Rassf4, Ras association domain-containing protein 4, Rattus norvegicus

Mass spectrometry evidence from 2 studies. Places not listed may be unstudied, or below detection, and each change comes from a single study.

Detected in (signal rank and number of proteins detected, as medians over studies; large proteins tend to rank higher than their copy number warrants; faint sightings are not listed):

* NR8383 cells — #2700 of 6000 (1 study)
* Sertoli cells — #2300 of 4400 (1 study)
* spermatids — #2300 of 4200 (1 study)
* spermatocytes — #3000 of 4300 (1 study)